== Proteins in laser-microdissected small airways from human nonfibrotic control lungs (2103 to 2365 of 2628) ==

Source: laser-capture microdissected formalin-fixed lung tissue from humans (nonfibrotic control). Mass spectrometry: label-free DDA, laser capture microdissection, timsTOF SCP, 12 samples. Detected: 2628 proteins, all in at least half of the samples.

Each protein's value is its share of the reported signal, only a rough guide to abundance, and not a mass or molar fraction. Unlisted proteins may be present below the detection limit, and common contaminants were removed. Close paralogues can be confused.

2103. GNG5 Guanine nucleotide-binding protein G(I)/G(S)/G(O) subunit gamma-5 — 22 ppm, detected in 8 of 12
2104. NCBP2 Nuclear cap-binding protein subunit 2 — 22 ppm, detected in 8 of 12
2105. CAD Multifunctional protein CAD — 22 ppm, detected in 7 of 12
2106. HMGCS1 Hydroxymethylglutaryl-CoA synthase, cytoplasmic — 22 ppm, detected in 9 of 12
2107. MRPS22 Small ribosomal subunit protein mS22 — 22 ppm, detected in 10 of 12
2108. RBBP7 Histone-binding protein RBBP7 — 22 ppm, detected in 9 of 12
2109. IGLV3-21 Immunoglobulin lambda variable 3-21 — 22 ppm, detected in 10 of 12
2110. PLOD3 Multifunctional procollagen lysine hydroxylase and glycosyltransferase LH3 — 22 ppm, detected in 6 of 12
2111. RAB13 Ras-related protein Rab-13 — 22 ppm, detected in 8 of 12
2112. LRRC59 Leucine-rich repeat-containing protein 59 — 22 ppm, detected in 8 of 12
2113. HEXA Beta-hexosaminidase subunit alpha — 22 ppm, detected in 8 of 12
2114. LUC7L3 Luc7-like protein 3 — 22 ppm, detected in 7 of 12
2115. ABHD10 Palmitoyl-protein thioesterase ABHD10, mitochondrial — 21 ppm, detected in 9 of 12
2116. PLEKHS1 Pleckstrin homology domain-containing family S member 1 — 21 ppm, detected in 9 of 12
2117. PIR Pirin — 21 ppm, detected in 8 of 12
2118. SART1 U4/U6.U5 tri-snRNP-associated protein 1 — 21 ppm, detected in 7 of 12
2119. STK33 Serine/threonine-protein kinase 33 — 21 ppm, detected in 8 of 12
2120. RBM25 RNA-binding protein 25 — 21 ppm, detected in 8 of 12
2121. ATL3 Atlastin-3 — 21 ppm, detected in 9 of 12
2122. LBR Delta(14)-sterol reductase LBR — 21 ppm, detected in 9 of 12
2123. HMGN2 Non-histone chromosomal protein HMG-17 — 21 ppm, detected in 11 of 12
2124. RAD21 Double-strand-break repair protein rad21 homolog — 21 ppm, detected in 6 of 12
2125. UAP1 UDP-N-acetylhexosamine pyrophosphorylase — 21 ppm, detected in 9 of 12
2126. DYNLRB2 Dynein light chain roadblock-type 2 — 21 ppm, detected in 10 of 12
2127. DHX8 ATP-dependent RNA helicase DHX8 — 21 ppm, detected in 8 of 12
2128. SEC23A Protein transport protein Sec23A — 21 ppm, detected in 8 of 12
2129. ATP6V1F V-type proton ATPase subunit F — 21 ppm, detected in 11 of 12
2130. IRF9 Interferon regulatory factor 9 — 21 ppm, detected in 9 of 12
2131. RDH11 Retinol dehydrogenase 11 — 21 ppm, detected in 10 of 12
2132. TTC38 Tetratricopeptide repeat protein 38 — 21 ppm, detected in 9 of 12
2133. PLEKHA7 Pleckstrin homology domain-containing family A member 7 — 21 ppm, detected in 9 of 12
2134. H2BC18 Histone H2B type 2-F — 21 ppm, detected in 11 of 12
2135. STRAP Serine-threonine kinase receptor-associated protein — 21 ppm, detected in 9 of 12
2136. SEC14L3 SEC14-like protein 3 — 21 ppm, detected in 8 of 12
2137. TRIM2 Tripartite motif-containing protein 2 — 21 ppm, detected in 7 of 12
2138. STEAP4 Metalloreductase STEAP4 — 21 ppm, detected in 7 of 12
2139. MICAL1 [F-actin]-monooxygenase MICAL1 — 21 ppm, detected in 11 of 12
2140. RPS6KA1 Ribosomal protein S6 kinase alpha-1 — 21 ppm, detected in 10 of 12
2141. ELN Elastin — 21 ppm, detected in 9 of 12
2142. DHRS4 Dehydrogenase/reductase SDR family member 4 — 21 ppm, detected in 9 of 12
2143. PRAF2 PRA1 family protein 2 — 21 ppm, detected in 8 of 12
2144. NDUFB8 NADH dehydrogenase [ubiquinone] 1 beta subcomplex subunit 8, mitochondrial — 21 ppm, detected in 8 of 12
2145. HLA-DQB1 HLA class II histocompatibility antigen, DQ beta 1 chain — 21 ppm, detected in 10 of 12
2146. DZIP1L Cilium assembly protein DZIP1L — 20 ppm, detected in 9 of 12
2147. SCGB3A1 Secretoglobin family 3A member 1 — 20 ppm, detected in 9 of 12
2148. GK Glycerol kinase — 20 ppm, detected in 6 of 12
2149. RAB27B Ras-related protein Rab-27B — 20 ppm, detected in 10 of 12
2150. DRG1 Developmentally-regulated GTP-binding protein 1 — 20 ppm, detected in 6 of 12
2151. CSNK2A1 Casein kinase II subunit alpha — 20 ppm, detected in 9 of 12
2152. SCIN Scinderin — 20 ppm, detected in 6 of 12
2153. PIH1D1 PIH1 domain-containing protein 1 — 20 ppm, detected in 8 of 12
2154. CSTF3 Cleavage stimulation factor subunit 3 — 20 ppm, detected in 7 of 12
2155. RAB36 Ras-related protein Rab-36 — 20 ppm, detected in 8 of 12
2156. MIPEP Mitochondrial intermediate peptidase — 20 ppm, detected in 10 of 12
2157. GPHN Gephyrin — 20 ppm, detected in 8 of 12
2158. SYNJ2BP Synaptojanin-2-binding protein — 20 ppm, detected in 10 of 12
2159. ICAM1 Intercellular adhesion molecule 1 — 20 ppm, detected in 11 of 12
2160. TBL2 Transducin beta-like protein 2 — 20 ppm, detected in 8 of 12
2161. WARS2 Tryptophan--tRNA ligase, mitochondrial — 20 ppm, detected in 8 of 12
2162. EDF1 Endothelial differentiation-related factor 1 — 20 ppm, detected in 7 of 12
2163. GOLT1B Vesicle transport protein GOT1B — 20 ppm, detected in 8 of 12
2164. VMA21 Vacuolar ATPase assembly integral membrane protein VMA21 — 20 ppm, detected in 8 of 12
2165. DCDC2B Doublecortin domain-containing protein 2B — 20 ppm, detected in 7 of 12
2166. RTCA RNA 3'-terminal phosphate cyclase — 20 ppm, detected in 8 of 12
2167. LARP1 La-related protein 1 — 20 ppm, detected in 8 of 12
2168. VPS36 Vacuolar protein-sorting-associated protein 36 — 20 ppm, detected in 6 of 12
2169. ACOT13 Acyl-coenzyme A thioesterase 13 — 20 ppm, detected in 7 of 12
2170. ATP2C1 Calcium-transporting ATPase type 2C member 1 — 20 ppm, detected in 7 of 12
2171. ESD S-formylglutathione hydrolase — 20 ppm, detected in 9 of 12
2172. CORO1B Coronin-1B — 20 ppm, detected in 10 of 12
2173. COL21A1 Collagen alpha-1(XXI) chain — 20 ppm, detected in 9 of 12
2174. AGAP1 Arf-GAP with GTPase, ANK repeat and PH domain-containing protein 1 — 20 ppm, detected in 9 of 12
2175. SLC27A3 Long-chain fatty acid transport protein 3 — 19 ppm, detected in 9 of 12
2176. HACD2 Very-long-chain (3R)-3-hydroxyacyl-CoA dehydratase 2 — 19 ppm, detected in 6 of 12
2177. NBEA Neurobeachin — 19 ppm, detected in 7 of 12
2178. UBE2M NEDD8-conjugating enzyme Ubc12 — 19 ppm, detected in 8 of 12
2179. RIBC1 RIB43A-like with coiled-coils protein 1 — 19 ppm, detected in 9 of 12
2180. PPIL1 Peptidyl-prolyl cis-trans isomerase-like 1 — 19 ppm, detected in 10 of 12
2181. PSMD6 26S proteasome non-ATPase regulatory subunit 6 — 19 ppm, detected in 9 of 12
2182. HNRNPH2 Heterogeneous nuclear ribonucleoprotein H2 — 19 ppm, detected in 6 of 12
2183. SUCLA2 Succinate--CoA ligase [ADP-forming] subunit beta, mitochondrial — 19 ppm, detected in 8 of 12
2184. GAS8 Dynein regulatory complex subunit 4 — 19 ppm, detected in 10 of 12
2185. GCLM Glutamate--cysteine ligase regulatory subunit — 19 ppm, detected in 8 of 12
2186. AP3B1 AP-3 complex subunit beta-1 — 19 ppm, detected in 9 of 12
2187. TUFT1 Tuftelin — 19 ppm, detected in 10 of 12
2188. SKIC3 Superkiller complex protein 3 — 19 ppm, detected in 8 of 12
2189. DYNLT2B Dynein light chain Tctex-type protein 2B — 19 ppm, detected in 10 of 12
2190. KPNA1 Importin subunit alpha-5 — 19 ppm, detected in 9 of 12
2191. MTAP S-methyl-5'-thioadenosine phosphorylase — 19 ppm, detected in 9 of 12
2192. CNP 2',3'-cyclic-nucleotide 3'-phosphodiesterase — 19 ppm, detected in 10 of 12
2193. MRPS23 Small ribosomal subunit protein mS23 — 19 ppm, detected in 9 of 12
2194. SUPT4H1 Transcription elongation factor SPT4 — 19 ppm, detected in 9 of 12
2195. CA3 Carbonic anhydrase 3 — 19 ppm, detected in 7 of 12
2196. NKX2-1 Homeobox protein Nkx-2.1 — 19 ppm, detected in 7 of 12
2197. LCLAT1 Lysocardiolipin acyltransferase 1 — 18 ppm, detected in 8 of 12
2198. PRELP Prolargin — 18 ppm, detected in 9 of 12
2199. UCHL5 Ubiquitin carboxyl-terminal hydrolase isozyme L5 — 18 ppm, detected in 8 of 12
2200. HTATSF1 17S U2 SnRNP complex component HTATSF1 — 18 ppm, detected in 10 of 12
2201. RNF170 E3 ubiquitin-protein ligase RNF170 — 18 ppm, detected in 9 of 12
2202. PHPT1 14 kDa phosphohistidine phosphatase — 18 ppm, detected in 7 of 12
2203. ENTPD1 Ectonucleoside triphosphate diphosphohydrolase 1 — 18 ppm, detected in 6 of 12
2204. TUBA1C Tubulin alpha-1C chain — 18 ppm, detected in 11 of 12
2205. MKS1 Tectonic-like complex member MKS1 — 18 ppm, detected in 8 of 12
2206. SSH3 Protein phosphatase Slingshot homolog 3 — 18 ppm, detected in 6 of 12
2207. TCTE1 Dynein regulatory complex subunit 5 — 18 ppm, detected in 8 of 12
2208. WDR47 WD repeat-containing protein 47 — 18 ppm, detected in 9 of 12
2209. CUL4A Cullin-4A — 18 ppm, detected in 8 of 12
2210. REEP5 Receptor expression-enhancing protein 5 — 18 ppm, detected in 7 of 12
2211. WDR77 Methylosome protein WDR77 — 18 ppm, detected in 9 of 12
2212. DUT Deoxyuridine 5'-triphosphate nucleotidohydrolase, mitochondrial — 18 ppm, detected in 10 of 12
2213. STX5 Syntaxin-5 — 18 ppm, detected in 9 of 12
2214. UBE2L3 Ubiquitin-conjugating enzyme E2 L3 — 18 ppm, detected in 8 of 12
2215. NPNT Nephronectin — 18 ppm, detected in 7 of 12
2216. SLC27A1 Long-chain fatty acid transport protein 1 — 18 ppm, detected in 7 of 12
2217. WDR11 WD repeat-containing protein 11 — 18 ppm, detected in 11 of 12
2218. NUP107 Nuclear pore complex protein Nup107 — 18 ppm, detected in 8 of 12
2219. ENDOG Endonuclease G, mitochondrial — 18 ppm, detected in 10 of 12
2220. LSM12 Protein LSM12 — 18 ppm, detected in 7 of 12
2221. NIPBL Nipped-B-like protein — 18 ppm, detected in 7 of 12
2222. ALDH1L2 Mitochondrial 10-formyltetrahydrofolate dehydrogenase — 18 ppm, detected in 9 of 12
2223. CYB5R2 NADH-cytochrome b5 reductase 2 — 18 ppm, detected in 11 of 12
2224. GNL1 Guanine nucleotide-binding protein-like 1 — 18 ppm, detected in 10 of 12
2225. GBP6 Guanylate-binding protein 6 — 18 ppm, detected in 7 of 12
2226. MRPS9 Small ribosomal subunit protein uS9m — 18 ppm, detected in 8 of 12
2227. EMC4 ER membrane protein complex subunit 4 — 18 ppm, detected in 7 of 12
2228. ILVBL 2-hydroxyacyl-CoA lyase 2 — 18 ppm, detected in 7 of 12
2229. MANF Mesencephalic astrocyte-derived neurotrophic factor — 17 ppm, detected in 9 of 12
2230. ACTA1 Actin, alpha skeletal muscle — 17 ppm, detected in 9 of 12
2231. DMTN Dematin — 17 ppm, detected in 7 of 12
2232. SCLT1 Sodium channel and clathrin linker 1 — 17 ppm, detected in 7 of 12
2233. CARHSP1 Calcium-regulated heat-stable protein 1 — 17 ppm, detected in 7 of 12
2234. DRC3 Dynein regulatory complex subunit 3 — 17 ppm, detected in 8 of 12
2235. MRPL22 Large ribosomal subunit protein uL22m — 17 ppm, detected in 6 of 12
2236. LCA5 Lebercilin — 17 ppm, detected in 7 of 12
2237. LRRC23 Leucine-rich repeat-containing protein 23 — 17 ppm, detected in 9 of 12
2238. CAP2 Adenylyl cyclase-associated protein 2 — 17 ppm, detected in 10 of 12
2239. SERPING1 Plasma protease C1 inhibitor — 17 ppm, detected in 9 of 12
2240. CMBL Carboxymethylenebutenolidase homolog — 17 ppm, detected in 7 of 12
2241. GBE1 1,4-alpha-glucan-branching enzyme — 17 ppm, detected in 8 of 12
2242. CBR3 Carbonyl reductase [NADPH] 3 — 17 ppm, detected in 9 of 12
2243. TUBB8 Tubulin beta-8 chain — 17 ppm, detected in 7 of 12
2244. QKI KH domain-containing RNA-binding protein QKI — 17 ppm, detected in 6 of 12
2245. FAM3C Protein FAM3C — 17 ppm, detected in 9 of 12
2246. LRRFIP2 Leucine-rich repeat flightless-interacting protein 2 — 17 ppm, detected in 8 of 12
2247. CD109 CD109 antigen — 17 ppm, detected in 7 of 12
2248. KDSR 3-ketodihydrosphingosine reductase — 17 ppm, detected in 8 of 12
2249. EIF2B3 Translation initiation factor eIF2B subunit gamma — 17 ppm, detected in 7 of 12
2250. RBM4B RNA-binding protein 4B — 17 ppm, detected in 9 of 12
2251. RAB4B Ras-related protein Rab-4B — 17 ppm, detected in 7 of 12
2252. SLC4A1 Band 3 anion transport protein — 17 ppm, detected in 6 of 12
2253. STX4 Syntaxin-4 — 17 ppm, detected in 8 of 12
2254. PPP5C Serine/threonine-protein phosphatase 5 — 17 ppm, detected in 8 of 12
2255. IFT22 Intraflagellar transport protein 22 homolog — 17 ppm, detected in 11 of 12
2256. DNAI7 Dynein axonemal intermediate chain 7 — 17 ppm, detected in 8 of 12
2257. PTRHD1 Putative peptidyl-tRNA hydrolase PTRHD1 — 17 ppm, detected in 7 of 12
2258. BACC1 BPTF-associated chromatin complex component 1 — 16 ppm, detected in 10 of 12
2259. PAPSS2 Bifunctional 3'-phosphoadenosine 5'-phosphosulfate synthase 2 — 16 ppm, detected in 6 of 12
2260. PGM3 Phosphoacetylglucosamine mutase — 16 ppm, detected in 8 of 12
2261. OGT UDP-N-acetylglucosamine--peptide N-acetylglucosaminyltransferase 110 kDa subunit — 16 ppm, detected in 10 of 12
2262. PPP1R14C Protein phosphatase 1 regulatory subunit 14C — 16 ppm, detected in 10 of 12
2263. ACO1 Cytoplasmic aconitate hydratase — 16 ppm, detected in 8 of 12
2264. LRRC18 Leucine-rich repeat-containing protein 18 — 16 ppm, detected in 8 of 12
2265. RABIF Guanine nucleotide exchange factor MSS4 — 16 ppm, detected in 8 of 12
2266. EIF4G2 Eukaryotic translation initiation factor 4 gamma 2 — 16 ppm, detected in 9 of 12
2267. TP53RK EKC/KEOPS complex subunit TP53RK — 16 ppm, detected in 8 of 12
2268. ARL1 ADP-ribosylation factor-like protein 1 — 16 ppm, detected in 9 of 12
2269. PAK1 Serine/threonine-protein kinase PAK 1 — 16 ppm, detected in 9 of 12
2270. GALT Galactose-1-phosphate uridylyltransferase — 16 ppm, detected in 7 of 12
2271. IVL Involucrin — 16 ppm, detected in 8 of 12
2272. DBT Lipoamide acyltransferase component of branched-chain alpha-keto acid dehydrogenase complex, mitochondrial — 16 ppm, detected in 8 of 12
2273. DNAH2 Dynein axonemal heavy chain 2 — 16 ppm, detected in 8 of 12
2274. RHOT2 Mitochondrial Rho GTPase 2 — 16 ppm, detected in 10 of 12
2275. SF3B4 Splicing factor 3B subunit 4 — 16 ppm, detected in 7 of 12
2276. CFAP74 Cilia- and flagella-associated protein 74 — 16 ppm, detected in 8 of 12
2277. CCDC181 Coiled-coil domain-containing protein 181 — 16 ppm, detected in 8 of 12
2278. GMDS GDP-mannose 4,6 dehydratase — 16 ppm, detected in 9 of 12
2279. RDX Radixin — 16 ppm, detected in 8 of 12
2280. CLUAP1 Clusterin-associated protein 1 — 16 ppm, detected in 8 of 12
2281. LYPLA2 Acyl-protein thioesterase 2 — 16 ppm, detected in 10 of 12
2282. CHORDC1 Cysteine and histidine-rich domain-containing protein 1 — 16 ppm, detected in 7 of 12
2283. LETM1 Mitochondrial proton/calcium exchanger protein — 16 ppm, detected in 9 of 12
2284. TXLNA Alpha-taxilin — 16 ppm, detected in 10 of 12
2285. UBLCP1 Ubiquitin-like domain-containing CTD phosphatase 1 — 16 ppm, detected in 8 of 12
2286. HMOX2 Heme oxygenase 2 — 16 ppm, detected in 10 of 12
2287. RPL17 Large ribosomal subunit protein uL22 — 16 ppm, detected in 6 of 12
2288. GSDMD Gasdermin-D — 16 ppm, detected in 7 of 12
2289. ATP6V0A1 V-type proton ATPase 116 kDa subunit a 1 — 16 ppm, detected in 7 of 12
2290. STEAP3 Metalloreductase STEAP3 — 16 ppm, detected in 9 of 12
2291. ABCC1 Multidrug resistance-associated protein 1 — 16 ppm, detected in 6 of 12
2292. PLRG1 Pleiotropic regulator 1 — 16 ppm, detected in 8 of 12
2293. SLC35B2 Adenosine 3'-phospho 5'-phosphosulfate transporter 1 — 16 ppm, detected in 7 of 12
2294. CHMP6 Charged multivesicular body protein 6 — 16 ppm, detected in 8 of 12
2295. OSTF1 Osteoclast-stimulating factor 1 — 15 ppm, detected in 9 of 12
2296. TACC2 Transforming acidic coiled-coil-containing protein 2 — 15 ppm, detected in 9 of 12
2297. WDR18 WD repeat-containing protein 18 — 15 ppm, detected in 6 of 12
2298. CLIC4 Chloride intracellular channel protein 4 — 15 ppm, detected in 10 of 12
2299. PPP1CC Serine/threonine-protein phosphatase PP1-gamma catalytic subunit — 15 ppm, detected in 9 of 12
2300. GMFG Glia maturation factor gamma — 15 ppm, detected in 11 of 12
2301. PRH1 Salivary acidic proline-rich phosphoprotein 1/2 — 15 ppm, detected in 9 of 12
2302. LSM4 U6 snRNA-associated Sm-like protein LSm4 — 15 ppm, detected in 8 of 12
2303. ABCF1 ATP-binding cassette sub-family F member 1 — 15 ppm, detected in 8 of 12
2304. CMPK2 UMP-CMP kinase 2, mitochondrial — 15 ppm, detected in 9 of 12
2305. NUDT16 U8 snoRNA-decapping enzyme — 15 ppm, detected in 8 of 12
2306. SERPINB5 Serpin B5 — 15 ppm, detected in 9 of 12
2307. BTF3 Transcription factor BTF3 — 15 ppm, detected in 6 of 12
2308. TM9SF1 Transmembrane 9 superfamily member 1 — 15 ppm, detected in 8 of 12
2309. GLUL Glutamine synthetase — 15 ppm, detected in 9 of 12
2310. COG5 Conserved oligomeric Golgi complex subunit 5 — 15 ppm, detected in 7 of 12
2311. GBP1 Guanylate-binding protein 1 — 15 ppm, detected in 7 of 12
2312. IFT52 Intraflagellar transport protein 52 homolog — 15 ppm, detected in 6 of 12
2313. B9D1 B9 domain-containing protein 1 — 15 ppm, detected in 6 of 12
2314. EPB41L1 Band 4.1-like protein 1 — 15 ppm, detected in 9 of 12
2315. LPCAT3 Lysophospholipid acyltransferase 5 — 15 ppm, detected in 8 of 12
2316. PIBF1 Progesterone-induced-blocking factor 1 — 15 ppm, detected in 6 of 12
2317. MRPS21 Small ribosomal subunit protein bS21m — 15 ppm, detected in 7 of 12
2318. PPIE Peptidyl-prolyl cis-trans isomerase E — 15 ppm, detected in 6 of 12
2319. IFI30 Gamma-interferon-inducible lysosomal thiol reductase — 15 ppm, detected in 10 of 12
2320. CCDC6 Coiled-coil domain-containing protein 6 — 15 ppm, detected in 7 of 12
2321. ATP9A Probable phospholipid-transporting ATPase IIA — 15 ppm, detected in 6 of 12
2322. CFAP126 Protein Flattop — 14 ppm, detected in 9 of 12
2323. MRPL21 Large ribosomal subunit protein bL21m — 14 ppm, detected in 10 of 12
2324. DHX16 Pre-mRNA-splicing factor ATP-dependent RNA helicase DHX16 — 14 ppm, detected in 7 of 12
2325. PITRM1 Presequence protease, mitochondrial — 14 ppm, detected in 8 of 12
2326. CUL5 Cullin-5 — 14 ppm, detected in 7 of 12
2327. CFAP410 Cilia- and flagella-associated protein 410 — 14 ppm, detected in 7 of 12
2328. PFKM ATP-dependent 6-phosphofructokinase, muscle type — 14 ppm, detected in 9 of 12
2329. DNAJA2 DnaJ homolog subfamily A member 2 — 14 ppm, detected in 10 of 12
2330. IRF2BP2 Interferon regulatory factor 2-binding protein 2 — 14 ppm, detected in 7 of 12
2331. ABAT 4-aminobutyrate aminotransferase, mitochondrial — 14 ppm, detected in 6 of 12
2332. CNOT1 CCR4-NOT transcription complex subunit 1 — 14 ppm, detected in 10 of 12
2333. SF3B6 Splicing factor 3B subunit 6 — 14 ppm, detected in 6 of 12
2334. RNMT mRNA cap guanine-N(7) methyltransferase — 14 ppm, detected in 8 of 12
2335. PIH1D2 PIH1 domain-containing protein 2 — 14 ppm, detected in 8 of 12
2336. CCDC57 Coiled-coil domain-containing protein 57 — 14 ppm, detected in 6 of 12
2337. LSM7 U6 snRNA-associated Sm-like protein LSm7 — 14 ppm, detected in 6 of 12
2338. TRAF3IP1 TRAF3-interacting protein 1 — 14 ppm, detected in 7 of 12
2339. CDS2 Phosphatidate cytidylyltransferase 2 — 14 ppm, detected in 10 of 12
2340. PTK7 Inactive tyrosine-protein kinase 7 — 14 ppm, detected in 7 of 12
2341. PYGL Glycogen phosphorylase, liver form — 14 ppm, detected in 6 of 12
2342. MOB1B MOB kinase activator 1B — 14 ppm, detected in 9 of 12
2343. SKIC2 Superkiller complex protein 2 — 14 ppm, detected in 6 of 12
2344. DSC2 Desmocollin-2 — 14 ppm, detected in 7 of 12
2345. GALC Galactocerebrosidase — 14 ppm, detected in 6 of 12
2346. DECR2 Peroxisomal 2,4-dienoyl-CoA reductase [(3E)-enoyl-CoA-producing] — 14 ppm, detected in 9 of 12
2347. DPYD Dihydropyrimidine dehydrogenase [NADP(+)] — 14 ppm, detected in 6 of 12
2348. COPS8 COP9 signalosome complex subunit 8 — 14 ppm, detected in 7 of 12
2349. CDHR3 Cadherin-related family member 3 — 14 ppm, detected in 8 of 12
2350. IL1RN Interleukin-1 receptor antagonist protein — 14 ppm, detected in 7 of 12
2351. HSD17B2 17-beta-hydroxysteroid dehydrogenase type 2 — 14 ppm, detected in 9 of 12
2352. TUBAL3 Tubulin alpha chain-like 3 — 14 ppm, detected in 9 of 12
2353. U2AF1 Splicing factor U2AF 35 kDa subunit — 14 ppm, detected in 9 of 12
2354. MCAT Malonyl-CoA-acyl carrier protein transacylase, mitochondrial — 14 ppm, detected in 8 of 12
2355. OTUD4 OTU domain-containing protein 4 — 14 ppm, detected in 9 of 12
2356. OCLN Occludin — 14 ppm, detected in 8 of 12
2357. DCTN3 Dynactin subunit 3 — 14 ppm, detected in 7 of 12
2358. SMARCA2 SWI/SNF-related matrix-associated actin-dependent regulator of chromatin subfamily A member 2 — 14 ppm, detected in 6 of 12
2359. MNDA Myeloid cell nuclear differentiation antigen — 14 ppm, detected in 6 of 12
2360. PPP2R5E Serine/threonine-protein phosphatase 2A 56 kDa regulatory subunit epsilon isoform — 14 ppm, detected in 8 of 12
2361. STBD1 Starch-binding domain-containing protein 1 — 14 ppm, detected in 10 of 12
2362. OSBPL3 Oxysterol-binding protein-related protein 3 — 14 ppm, detected in 8 of 12
2363. APPL1 DCC-interacting protein 13-alpha — 13 ppm, detected in 7 of 12
2364. UBA3 NEDD8-activating enzyme E1 catalytic subunit — 13 ppm, detected in 8 of 12
2365. CFAP298 Cilia- and flagella-associated protein 298 — 13 ppm, detected in 6 of 12